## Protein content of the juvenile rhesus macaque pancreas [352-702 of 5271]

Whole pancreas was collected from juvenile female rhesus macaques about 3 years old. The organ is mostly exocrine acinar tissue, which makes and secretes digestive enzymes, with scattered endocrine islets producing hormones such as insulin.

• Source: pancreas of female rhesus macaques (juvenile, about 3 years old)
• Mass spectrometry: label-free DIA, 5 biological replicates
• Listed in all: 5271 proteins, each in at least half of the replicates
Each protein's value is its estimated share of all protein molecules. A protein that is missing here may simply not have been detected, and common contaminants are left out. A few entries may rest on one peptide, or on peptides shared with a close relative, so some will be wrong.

| id | description | amount (%) | found in |
| --- | --- | --- | --- |
| SERPINB8 | Serpin B8 isoform a | 0.035 | 5/5 |
| COPG1 | Coatomer subunit gamma | 0.034 | 5/5 |
| ATP5MF | Pentatricopeptide repeat-containing protein 1, mitochondrial | 0.034 | 5/5 |
| PA2G4 | Proliferation-associated protein 2G4 | 0.034 | 5/5 |
| HRSP12 | 2-iminobutanoate/2-iminopropanoate deaminase | 0.034 | 5/5 |
| HSPA1B | Heat shock 70 kDa protein 1A/1B | 0.034 | 5/5 |
| TMED9 | Transmembrane emp24 domain-containing protein 9 | 0.034 | 5/5 |
| F6S1Z2 |  | 0.034 | 5/5 |
| CROCC | Ciliary rootlet coiled-coil, rootletin | 0.034 | 5/5 |
| A0A1D5QTJ7 |  | 0.034 | 5/5 |
| A0A1D5Q361 |  | 0.034 | 5/5 |
| EGK_18824 | Glutathione reductase | 0.034 | 5/5 |
| A0A1D5RKT6 |  | 0.034 | 5/5 |
| UBE2V1 | Ubiquitin conjugating enzyme E2 V1 | 0.034 | 5/5 |
| VARS1 | Valine--tRNA ligase | 0.034 | 5/5 |
| PABPC4 | Polyadenylate-binding protein | 0.033 | 5/5 |
| NARS1 | Asparagine--tRNA ligase, cytoplasmic | 0.033 | 5/5 |
| HADH | Hydroxyacyl-coenzyme A dehydrogenase, mitochondrial | 0.033 | 5/5 |
| MACROH2A1 | MacroH2A.1 histone | 0.033 | 5/5 |
| F7EEY5 |  | 0.033 | 5/5 |
| A0A1D5QWZ3 |  | 0.033 | 5/5 |
| CMBL | Carboxymethylenebutenolidase homolog | 0.033 | 5/5 |
| F7HJS5 |  | 0.033 | 5/5 |
| EGK_19765 | small monomeric GTPase | 0.033 | 5/5 |
| SRSF1 | Serine/arginine-rich splicing factor 1 | 0.032 | 5/5 |
| A0A1D5R7T7 |  | 0.032 | 5/5 |
| LUM | Lumican | 0.032 | 5/5 |
| LOC702677 | Large ribosomal subunit protein eL34 | 0.032 | 5/5 |
| IFITM10 | Cathepsin D | 0.032 | 5/5 |
| PLS3 | Plastin-3 | 0.032 | 5/5 |
| CALM1 | EF-hand calcium-binding domain-containing protein 11 | 0.032 | 5/5 |
| UBE2N | E2 ubiquitin-conjugating enzyme | 0.032 | 5/5 |
| HSPCA | Heat shock 90kDa protein 1, alpha | 0.032 | 5/5 |
| F7B4B7 |  | 0.031 | 5/5 |
| FBL | Fibrillarin | 0.031 | 5/5 |
| A0A1D5R8T6 |  | 0.031 | 5/5 |
| ATP6 | ATP synthase subunit a | 0.031 | 4/5 |
| CEPT1 | Choline/ethanolaminephosphotransferase 1 | 0.031 | 5/5 |
| LASP1 | LIM and SH3 domain protein 1 | 0.031 | 5/5 |
| G7NR15 |  | 0.031 | 5/5 |
| EGK_13158 | Collagen alpha-1(VI) chain | 0.03 | 5/5 |
| CMPK1 | UMP-CMP kinase | 0.03 | 5/5 |
| SARS1 | Serine--tRNA ligase, cytoplasmic | 0.03 | 5/5 |
| SERPINA1 | Alpha-1-antitrypsin | 0.03 | 5/5 |
| A0A1D5R907 |  | 0.03 | 5/5 |
| SEC61B | Protein transport protein Sec61 subunit beta | 0.03 | 5/5 |
| MGST2 | Microsomal glutathione S-transferase 2 | 0.03 | 5/5 |
| HM13 | Histocompatibility minor 13 | 0.03 | 5/5 |
| ANXA4 | Annexin | 0.03 | 5/5 |
| ABHD14B | Putative protein-lysine deacylase ABHD14B | 0.03 | 5/5 |
| COPA | Coatomer subunit alpha | 0.03 | 5/5 |
| EGK_12054 | Coatomer subunit beta' | 0.03 | 5/5 |
| EGK_03076 | Xaa-Pro aminopeptidase 3 | 0.03 | 5/5 |
| EPRS | Bifunctional glutamate/proline--tRNA ligase | 0.03 | 5/5 |
| TXNDC5 | Thioredoxin domain-containing protein 5 | 0.03 | 5/5 |
| SORD | Sorbitol dehydrogenase | 0.029 | 5/5 |
| F7ESV5 |  | 0.029 | 5/5 |
| PGRMC2 | Membrane-associated progesterone receptor component 2 | 0.029 | 5/5 |
| SRP68 | Signal recognition particle subunit SRP68 | 0.029 | 5/5 |
| AKR1A1 | Aldo-keto reductase family 1 member A1 | 0.029 | 5/5 |
| RAB11B | small monomeric GTPase | 0.029 | 5/5 |
| GFPT1 | Glutamine--fructose-6-phosphate aminotransferase [isomerizing] 1 | 0.029 | 5/5 |
| PRKCSH | Glucosidase 2 subunit beta | 0.029 | 5/5 |
| F7FKY6 |  | 0.029 | 5/5 |
| RHOA | Ras homolog family member A | 0.029 | 5/5 |
| EGK_03975 | D-dopachrome decarboxylase | 0.028 | 5/5 |
| EGK_14625 | Glutathione peroxidase | 0.028 | 5/5 |
| A0A1D5RJN2 |  | 0.028 | 5/5 |
| A0A1D5RJF7 |  | 0.028 | 5/5 |
| ECI1 | Enoyl-CoA delta isomerase 1, mitochondrial | 0.028 | 5/5 |
| UBA1 | Ubiquitin-like modifier-activating enzyme 1 | 0.028 | 5/5 |
| GPD1L | Glycerol-3-phosphate dehydrogenase [NAD(+)] | 0.028 | 5/5 |
| UQCRC2 | Ubiquinol-cytochrome c reductase core protein II | 0.028 | 5/5 |
| SLC25A4 | ADP/ATP translocase | 0.028 | 5/5 |
| AQP8 | Aquaporin-8 | 0.028 | 5/5 |
| DBI | Acyl-CoA-binding protein | 0.028 | 5/5 |
| DLST | Dihydrolipoyllysine-residue succinyltransferase component of 2-oxoglutarate dehydrogenase complex, mitochondrial | 0.028 | 5/5 |
| ACADSB | Short/branched chain specific acyl-CoA dehydrogenase, mitochondrial | 0.028 | 5/5 |
| TBL2 | Transducin beta like 2 | 0.027 | 5/5 |
| COL6A3 | Collagen alpha-3(VI) chain | 0.027 | 5/5 |
| A0A1D5R708 |  | 0.027 | 5/5 |
| try12 | trypsin | 0.027 | 5/5 |
| GMDS | GDP-mannose 4,6 dehydratase | 0.027 | 5/5 |
| A0A1D5R424 |  | 0.027 | 5/5 |
| A0A1D5QG24 |  | 0.027 | 5/5 |
| CS | Citrate synthase | 0.027 | 5/5 |
| LOC711810 | Rerating family member 1 alpha | 0.027 | 5/5 |
| NDUFS1 | NADH-ubiquinone oxidoreductase 75 kDa subunit, mitochondrial | 0.027 | 5/5 |
| XDH | Xanthine dehydrogenase/oxidase | 0.027 | 5/5 |
| F7FGC5 |  | 0.027 | 5/5 |
| A0A1D5QFN7 |  | 0.026 | 5/5 |
| MYL12A | Myosin light chain 12B | 0.026 | 5/5 |
| A0A1D5Q9I3 |  | 0.026 | 5/5 |
| SEC23B | Protein transport protein SEC23 | 0.026 | 5/5 |
| SFPQ | Splicing factor proline and glutamine rich | 0.026 | 5/5 |
| EGK_11440 | Actin-related protein 2/3 complex subunit 4 | 0.026 | 5/5 |
| TUBA4A | Tubulin alpha chain | 0.026 | 5/5 |
| A0A1D5Q3N7 |  | 0.026 | 5/5 |
| F6SYJ3 |  | 0.025 | 5/5 |
| LOC714689 | Nuclear factor NF-kappa-B p100 subunit | 0.025 | 5/5 |
| A0A1D5QX89 |  | 0.025 | 5/5 |
| EGK_07498 | Endoplasmic reticulum resident protein 44 | 0.025 | 5/5 |
| A0A1D5QQ28 |  | 0.025 | 5/5 |
| EGK_17828 | Isocitrate dehydrogenase [NADP] | 0.025 | 5/5 |
| A0A1D5QVT4 |  | 0.025 | 5/5 |
| PREB | Prolactin regulatory element-binding protein | 0.025 | 5/5 |
| TTC28 | Tetratricopeptide repeat protein 28 | 0.025 | 4/5 |
| MARC2 | Mitochondrial amidoxime reducing component 2 | 0.024 | 5/5 |
| CCT8 | T-complex protein 1 subunit theta | 0.024 | 5/5 |
| EGK_21311 | Thymosin beta-4 | 0.024 | 5/5 |
| A0A1D5QR26 |  | 0.024 | 5/5 |
| UQCRQ | Cytochrome b-c1 complex subunit 8 | 0.024 | 5/5 |
| A0A1D5RD96 |  | 0.024 | 5/5 |
| SUCLG2 | Succinate--CoA ligase [GDP-forming] subunit beta, mitochondrial | 0.024 | 5/5 |
| A0A1D5Q3R0 |  | 0.024 | 5/5 |
| F6TSQ5 |  | 0.024 | 5/5 |
| EGK_19631 | WD repeat-and FYVE domain-containing protein 4 | 0.024 | 4/5 |
| DONSON | ATP synthase peripheral stalk subunit OSCP, mitochondrial | 0.024 | 5/5 |
| PABPC5 | Polyadenylate-binding protein 5 | 0.024 | 5/5 |
| CFAP44 | Cilia- and flagella-associated protein 44 | 0.024 | 5/5 |
| LOC722929 | Tubulin beta chain | 0.024 | 5/5 |
| NDUFA4 | Cytochrome c oxidase subunit NDUFA4 | 0.023 | 5/5 |
| PGM1 | Phosphoglucomutase 1 | 0.023 | 5/5 |
| A0A1D5Q7F7 |  | 0.023 | 5/5 |
| EGK_15245 | Nesprin-1 | 0.023 | 5/5 |
| HSPB1 | Heat shock protein beta-1 | 0.023 | 5/5 |
| PYCR2 | Pyrroline-5-carboxylate reductase | 0.023 | 5/5 |
| FAM186B | Family with sequence similarity 186 member B | 0.023 | 5/5 |
| HIST1H4H | Histone H4 | 0.023 | 5/5 |
| PTGES3 | Prostaglandin E synthase 3 | 0.023 | 5/5 |
| A0A1D5QQZ2 |  | 0.023 | 5/5 |
| SUB1 | Activated RNA polymerase II transcriptional coactivator p15 | 0.023 | 5/5 |
| USO1 | General vesicular transport factor p115 | 0.023 | 5/5 |
| GMPPB | Mannose-1-phosphate guanylyltransferase catalytic subunit beta | 0.023 | 5/5 |
| DARS1 | Aspartate--tRNA ligase, cytoplasmic | 0.023 | 5/5 |
| EGK_19960 | Pyridine nucleotide-disulfide oxidoreductase domain-containing protein 2 | 0.022 | 4/5 |
| MLEC | Malectin | 0.022 | 5/5 |
| ALG5 | Dolichyl-phosphate beta-glucosyltransferase | 0.022 | 5/5 |
| IQGAP2 | Ras GTPase-activating-like protein IQGAP2 | 0.022 | 5/5 |
| EGK_01256 | 26S proteasome non-ATPase regulatory subunit 4 | 0.022 | 5/5 |
| SFN | 14-3-3 protein sigma | 0.022 | 5/5 |
| COX6C | Cytochrome c oxidase subunit 6C | 0.022 | 5/5 |
| A0A1D5RGJ9 |  | 0.022 | 5/5 |
| TALDO1 | Transaldolase | 0.022 | 5/5 |
| KRT7 | Keratin, type II cytoskeletal 7 | 0.022 | 5/5 |
| CDC42 | Cell division control protein 42 homolog | 0.022 | 5/5 |
| A0A1D5RDJ3 |  | 0.022 | 5/5 |
| A0A1D5R3A7 |  | 0.022 | 5/5 |
| HAGH | Hydroxyacylglutathione hydrolase, mitochondrial | 0.022 | 5/5 |
| GLUD1 | Glutamate dehydrogenase 1, mitochondrial | 0.022 | 5/5 |
| STIP1 | Stress-induced-phosphoprotein 1 | 0.022 | 5/5 |
| GPI | Glucose-6-phosphate isomerase | 0.022 | 5/5 |
| ATP5PD | ATP synthase peripheral stalk subunit d, mitochondrial | 0.022 | 5/5 |
| ADH5 | S-(hydroxymethyl)glutathione dehydrogenase | 0.022 | 5/5 |
| EIF4H | Eukaryotic translation initiation factor 4H | 0.022 | 5/5 |
| NDUFV1 | NADH dehydrogenase [ubiquinone] flavoprotein 1, mitochondrial | 0.022 | 5/5 |
| SERPINB1 | Leukocyte elastase inhibitor | 0.021 | 5/5 |
| ASNS | Asparagine synthetase [glutamine-hydrolyzing] | 0.021 | 5/5 |
| A0A1D5QJU5 |  | 0.021 | 5/5 |
| DDX17 | RNA helicase | 0.021 | 5/5 |
| MTMR11 | Uncharacterized protein | 0.021 | 5/5 |
| A0A1D5Q9M8 |  | 0.021 | 5/5 |
| OGN | Mimecan | 0.021 | 5/5 |
| RAB2A | small monomeric GTPase | 0.021 | 5/5 |
| EIF2S1 | Eukaryotic translation initiation factor 2 subunit 1 | 0.021 | 5/5 |
| C19orf10 | UPF0556 protein C19orf10 | 0.021 | 5/5 |
| BCAT2 | Branched-chain-amino-acid aminotransferase | 0.021 | 5/5 |
| F6X8A9 |  | 0.021 | 5/5 |
| GPX1 | Glutathione peroxidase | 0.021 | 5/5 |
| HARS1 | Histidine--tRNA ligase, cytoplasmic | 0.021 | 5/5 |
| A0A1D5Q4D3 |  | 0.021 | 5/5 |
| ERLIN2 | Erlin | 0.021 | 5/5 |
| PSAT1 | Phosphoserine aminotransferase | 0.021 | 5/5 |
| A0A1D5Q6B6 | Large ribosomal subunit protein eL24 | 0.021 | 5/5 |
| MAL2 | Mal, T cell differentiation protein 2 | 0.021 | 5/5 |
| GSTO1 | Glutathione S-transferase omega | 0.02 | 5/5 |
| HNRNPDL | Heterogeneous nuclear ribonucleoprotein D-like | 0.02 | 5/5 |
| CCT3 | T-complex protein 1 subunit gamma | 0.02 | 5/5 |
| ACTR3 | Actin-related protein 3 | 0.02 | 5/5 |
| XRCC6 | X-ray repair cross-complementing protein 6 | 0.02 | 5/5 |
| NUP160 | Nucleoporin 160 | 0.02 | 5/5 |
| HADHA | Trifunctional enzyme subunit alpha, mitochondrial | 0.02 | 5/5 |
| YWHAQ | 14-3-3 protein theta | 0.02 | 5/5 |
| ST13 | ST13 Hsp70 interacting protein | 0.02 | 5/5 |
| A0A1D5Q0R9 |  | 0.02 | 5/5 |
| A0A1D5QN55 |  | 0.02 | 5/5 |
| ACLY | ATP-citrate synthase | 0.02 | 5/5 |
| EGK_10517 | Cytochrome c oxidase subunit 7A1, mitochondrial | 0.019 | 5/5 |
| YWHAE | 14-3-3 protein epsilon | 0.019 | 5/5 |
| YWHAB | 14-3-3 protein beta/alpha | 0.019 | 5/5 |
| PCBD1 | Pterin-4-alpha-carbinolamine dehydratase | 0.019 | 5/5 |
| ACAT1 | Acetyl-CoA acetyltransferase, mitochondrial | 0.019 | 5/5 |
| SEC24D | SEC24 homolog D, COPII coat complex component | 0.019 | 5/5 |
| ILF2 | Interleukin enhancer-binding factor 2 | 0.019 | 5/5 |
| ERICH3 | Quinone oxidoreductase | 0.019 | 5/5 |
| PDIA5 | Protein disulfide-isomerase A5 | 0.019 | 5/5 |
| EGK_02828 | E2 ubiquitin-conjugating enzyme | 0.019 | 5/5 |
| DNPH1 | 2'-deoxynucleoside 5'-phosphate N-hydrolase 1 | 0.019 | 4/5 |
| MARS1 | Methionine--tRNA ligase, cytoplasmic | 0.019 | 5/5 |
| GNB2 | Guanine nucleotide-binding protein G(I)/G(S)/G(T) subunit beta-2 | 0.019 | 5/5 |
| F6VD19 |  | 0.019 | 5/5 |
| S100A6 | Protein S100 | 0.019 | 5/5 |
| AARS | Alanine--tRNA ligase | 0.019 | 5/5 |
| EGK_04078 | Leukotriene A(4) hydrolase | 0.019 | 5/5 |
| A0A1D5QEI2 |  | 0.019 | 5/5 |
| NAGK | N-acetyl-D-glucosamine kinase | 0.019 | 5/5 |
| F7GX08 |  | 0.019 | 5/5 |
| ACTN4 | Actinin alpha 4 | 0.018 | 5/5 |
| EGK_14564 | Histone H2B | 0.018 | 5/5 |
| F7BSH9 |  | 0.018 | 5/5 |
| EGK_05469 | Mannosyl-oligosaccharide glucosidase | 0.018 | 5/5 |
| A0A1D5R1N5 |  | 0.018 | 5/5 |
| A0A1D5R2D6 |  | 0.018 | 5/5 |
| DHRS7 | Dehydrogenase/reductase 7 | 0.018 | 5/5 |
| COMT | Catechol O-methyltransferase | 0.018 | 5/5 |
| RAB7A | Ras-related protein Rab-7a | 0.018 | 5/5 |
| BANF1 | Barrier-to-autointegration factor | 0.018 | 5/5 |
| C14H11orf91 | CD59 glycoprotein | 0.018 | 5/5 |
| CRELD2 | protein disulfide-isomerase | 0.018 | 5/5 |
| F7GWU2 |  | 0.018 | 5/5 |
| A0A1D5Q9J1 |  | 0.018 | 5/5 |
| PPIF | Peptidyl-prolyl cis-trans isomerase | 0.018 | 5/5 |
| ACSM3 | medium-chain acyl-CoA ligase | 0.018 | 5/5 |
| MPDU1 | Mannose-P-dolichol utilization defect 1 protein | 0.018 | 5/5 |
| A0A1D5Q9Z0 |  | 0.018 | 5/5 |
| EIF2S3 | protein-synthesizing GTPase | 0.018 | 5/5 |
| KCTD14 | Potassium channel tetramerization domain containing 14 | 0.018 | 5/5 |
| MPST | Sulfurtransferase | 0.018 | 5/5 |
| EGK_05202 | Xanthine dehydrogenase/oxidase | 0.018 | 5/5 |
| A0A1D5QUI1 |  | 0.018 | 5/5 |
| DHX9 | ATP-dependent RNA helicase A | 0.018 | 5/5 |
| A0A1D5QCX5 |  | 0.017 | 5/5 |
| EGK_03116 | NADH-cytochrome b5 reductase | 0.017 | 5/5 |
| A0A1D5QYM6 |  | 0.017 | 5/5 |
| F7HCD8 |  | 0.017 | 5/5 |
| CAT | Catalase | 0.017 | 5/5 |
| A0A1D5RAG9 |  | 0.017 | 5/5 |
| UFC1 | Ubiquitin-fold modifier-conjugating enzyme 1 | 0.017 | 5/5 |
| A0A1D5R0K1 |  | 0.017 | 5/5 |
| EGK_09812 | Basigin | 0.017 | 5/5 |
| LYPLA1 | Acyl-protein thioesterase 1 | 0.017 | 5/5 |
| PPP2CB | Serine/threonine-protein phosphatase | 0.017 | 5/5 |
| PAPSS2 | 3'-phosphoadenosine 5'-phosphosulfate synthase 2 | 0.017 | 5/5 |
| NACA | Nascent polypeptide associated complex subunit alpha | 0.017 | 5/5 |
| GALM | Aldose 1-epimerase | 0.017 | 5/5 |
| UBE2D1 | CDGSH iron-sulfur domain-containing protein 1 | 0.017 | 5/5 |
| EGK_00311 | NADP-dependent oxidoreductase domain-containing protein | 0.017 | 5/5 |
| ENO1 | phosphopyruvate hydratase | 0.017 | 5/5 |
| A0A1D5QW22 |  | 0.017 | 5/5 |
| APMAP | Adipocyte plasma membrane-associated protein | 0.017 | 5/5 |
| F6VS17 |  | 0.017 | 5/5 |
| HSD17B11 | Estradiol 17-beta-dehydrogenase 11 | 0.017 | 5/5 |
| CYC1 | Cytochrome c1, heme protein, mitochondrial | 0.016 | 5/5 |
| F7FVR3 |  | 0.016 | 5/5 |
| A0A1D5Q4L3 |  | 0.016 | 5/5 |
| COX7C | Cytochrome c oxidase subunit 7C, mitochondrial | 0.016 | 5/5 |
| ALDH9A1 | 4-trimethylaminobutyraldehyde dehydrogenase | 0.016 | 5/5 |
| ANXA6 | Annexin | 0.016 | 5/5 |
| ATP5E | ATP synthase F1 subunit epsilon | 0.016 | 5/5 |
| F7FEL4 |  | 0.016 | 5/5 |
| ACTA2 | Actin, cytoplasmic 1 | 0.016 | 5/5 |
| MTHFD1 | C-1-tetrahydrofolate synthase, cytoplasmic | 0.016 | 5/5 |
| APOA1BP | NAD(P)H-hydrate epimerase | 0.016 | 5/5 |
| UBA2 | SUMO-activating enzyme subunit 2 | 0.016 | 5/5 |
| COL4A5 | Collagen type IV alpha 5 chain | 0.016 | 5/5 |
| H2AZ1 | Histone H2A | 0.016 | 5/5 |
| GNB1 | Guanine nucleotide-binding protein G(I)/G(S)/G(T) subunit beta-1 | 0.016 | 5/5 |
| NDUFA2 | NADH dehydrogenase [ubiquinone] 1 alpha subcomplex subunit 2 | 0.016 | 5/5 |
| ARL6IP5 | PRA1 family protein | 0.016 | 5/5 |
| CKMT1A | Creatine kinase U-type, mitochondrial | 0.016 | 5/5 |
| A0A1D5Q2R6 | Purine rich element binding protein A | 0.016 | 5/5 |
| SNTB1 | Beta-1-syntrophin | 0.016 | 5/5 |
| YWHAG | 14-3-3 protein gamma | 0.016 | 5/5 |
| FARSB | Phenylalanine--tRNA ligase beta subunit | 0.016 | 5/5 |
| NPEPPS | Aminopeptidase | 0.016 | 5/5 |
| MYH11 | Myosin-11 | 0.016 | 5/5 |
| PARP1 | Poly [ADP-ribose] polymerase | 0.016 | 5/5 |
| MESD | LRP chaperone MESD | 0.016 | 5/5 |
| EGK_01867 | Laminin subunit gamma-1 | 0.016 | 5/5 |
| PCYOX1 | Prenylcysteine oxidase 1 | 0.016 | 5/5 |
| TRAM1 | Translocating chain-associated membrane protein | 0.016 | 5/5 |
| EGK_02692 | Actin-depolymerizing factor | 0.016 | 5/5 |
| ACADS | Short-chain specific acyl-CoA dehydrogenase, mitochondrial | 0.015 | 5/5 |
| F7FFN3 |  | 0.015 | 5/5 |
| EGK_00310 | NADP-dependent oxidoreductase domain-containing protein | 0.015 | 5/5 |
| PSMA1 | Proteasome subunit alpha type | 0.015 | 5/5 |
| NID1 | Nidogen-1 | 0.015 | 5/5 |
| GNAI2 | Guanine nucleotide-binding protein G(i) subunit alpha-2 | 0.015 | 5/5 |
| TM9SF3 | Transmembrane 9 superfamily member | 0.015 | 5/5 |
| ANXA7 | Annexin | 0.015 | 5/5 |
| NONO | Non-POU domain-containing octamer-binding protein | 0.015 | 5/5 |
| A0A1D5QL29 |  | 0.015 | 5/5 |
| PGLS | 6-phosphogluconolactonase | 0.015 | 5/5 |
| F7GJL7 |  | 0.015 | 5/5 |
| YWHAH | 14-3-3 protein eta | 0.015 | 5/5 |
| F6Y7M3 |  | 0.015 | 5/5 |
| DPM1 | Dolichol-phosphate mannosyltransferase subunit 1 | 0.015 | 5/5 |
| SRP72 | Signal recognition particle 72 | 0.015 | 5/5 |
| EGK_05014 | Low molecular weight phosphotyrosine protein phosphatase | 0.015 | 5/5 |
| SDHB | Succinate dehydrogenase [ubiquinone] iron-sulfur subunit, mitochondrial | 0.015 | 5/5 |
| SEC62 | Translocation protein SEC62 | 0.015 | 5/5 |
| UGGT1 | UDP-glucose ceramide glucosyltransferase-like 1 | 0.015 | 5/5 |
| GFPT2 | glutamine--fructose-6-phosphate transaminase (isomerizing) | 0.014 | 5/5 |
| TUBB2B | Tubulin beta chain | 0.014 | 5/5 |
| PRKDC | DNA-dependent protein kinase catalytic subunit | 0.014 | 5/5 |
| A0A1D5QD61 |  | 0.014 | 5/5 |
| HINT1 | Histidine triad nucleotide-binding protein 1 | 0.014 | 5/5 |
| IARS | Isoleucine--tRNA ligase, cytoplasmic | 0.014 | 5/5 |
| DHRS1 | Dehydrogenase/reductase SDR family member 1 | 0.014 | 5/5 |
| NDUFA10 | NADH dehydrogenase [ubiquinone] 1 alpha subcomplex subunit 10, mitochondrial | 0.014 | 5/5 |
| DLAT | Dihydrolipoamide acetyltransferase component of pyruvate dehydrogenase complex | 0.014 | 5/5 |
| A0A1D5Q490 |  | 0.014 | 5/5 |
| GDI2 | Rab GDP dissociation inhibitor | 0.014 | 5/5 |
| FLNB | Filamin B | 0.014 | 5/5 |
| VCL | Vinculin | 0.014 | 5/5 |
| CTNNB1 | Catenin beta-1 | 0.014 | 5/5 |
| TST | Sulfurtransferase | 0.014 | 5/5 |
| ETFDH | Electron transfer flavoprotein-ubiquinone oxidoreductase | 0.014 | 5/5 |
| ALDH7A1 | Alpha-aminoadipic semialdehyde dehydrogenase | 0.014 | 5/5 |
| EGK_19083 | RRM domain-containing protein | 0.014 | 5/5 |
| AKR1B10 | Aldo-keto reductase family 1 member B10 | 0.014 | 5/5 |
| PRORP | Mitochondrial ribonuclease P catalytic subunit | 0.014 | 5/5 |
| RAP1A | small monomeric GTPase | 0.014 | 5/5 |
| TMT1A | Thiol methyltransferase 1A | 0.014 | 5/5 |
| EGK_06100 | Scaffold-attachment factor A2 | 0.014 | 5/5 |
| PABPC4L | Poly(A) binding protein cytoplasmic 4 like | 0.014 | 5/5 |
| CAPZB | F-actin-capping protein subunit beta | 0.014 | 5/5 |
| FLNA | Filamin-A isoform 2 | 0.014 | 5/5 |
| ETF1 | Eukaryotic peptide chain release factor subunit 1 | 0.014 | 5/5 |
| A0A1D5Q1E8 |  | 0.014 | 5/5 |
| TXNDC17 | Thioredoxin domain-containing protein 17 | 0.014 | 5/5 |
| A0A1D5QQ74 |  | 0.014 | 5/5 |
| DAZAP1 | Cold-inducible RNA-binding protein | 0.014 | 5/5 |
| TKT | Transketolase | 0.014 | 5/5 |
| MYH14 | Myosin heavy chain 14 | 0.014 | 5/5 |
| A0A1D5QV29 |  | 0.014 | 5/5 |
| EGK_00344 | Basement membrane-specific heparan sulfate proteoglycan core protein | 0.014 | 5/5 |
| HIBADH | 3-hydroxyisobutyrate dehydrogenase | 0.014 | 5/5 |
| EGK_19251 | Annexin | 0.014 | 5/5 |
| EPCAM | Epithelial cell adhesion molecule | 0.014 | 5/5 |
| NCLN | Nicalin | 0.013 | 5/5 |
| LOC711174 | Large ribosomal subunit protein eL21 | 0.013 | 5/5 |
| SRSF7 | Serine and arginine rich splicing factor 7 | 0.013 | 5/5 |
| HNRNPM | Heterogeneous nuclear ribonucleoprotein M | 0.013 | 5/5 |
| PRELP | Prolargin | 0.013 | 5/5 |
| SUCLA2 | Succinate--CoA ligase [ADP-forming] subunit beta, mitochondrial | 0.013 | 5/5 |
| ACO1 | Cytoplasmic aconitate hydratase | 0.013 | 5/5 |
| DPP3 | Dipeptidyl peptidase 3 | 0.013 | 5/5 |
| YARS1 | Tyrosine--tRNA ligase | 0.013 | 5/5 |
| EGK_06591 | Alpha-aminoadipic semialdehyde dehydrogenase | 0.013 | 5/5 |
| A0A1D5QF89 |  | 0.013 | 5/5 |